# Large ribosomal subunit protein uL29m (MRPL47), Sus scrofa

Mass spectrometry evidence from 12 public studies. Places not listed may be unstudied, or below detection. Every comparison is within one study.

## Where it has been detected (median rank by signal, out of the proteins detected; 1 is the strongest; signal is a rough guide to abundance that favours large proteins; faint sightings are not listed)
• anterior pituitary cells; #880 of 6400 (1 study)
• heart; #580 of 2400 (1 study)
• right ventricle; #1900 of 5000 (1 study)
• left ventricle; #2000 of 5000 (1 study)
• granulosa cells; #1800 of 3700 (2 studies)
• liver; #2300 of 5600 (1 study)
• pancreatic ductal organoids; #2800 of 8300 (1 study)
• left atrium; #2300 of 5200 (1 study)
• right atrium; #2400 of 5200 (1 study)
• cecum; #2100 of 3500 (1 study)
• heart left ventricle; #2100 of 3500 (1 study)
• pancreas; #3000 of 6500 (2 studies, 2700 to 3300)
• duodenum; #2200 of 3500 (1 study)
• ileum; #2200 of 3300 (1 study)
• proximal colon; #2400 of 3500 (1 study)
• longissimus dorsi muscle; #3200 of 5100 (1 study)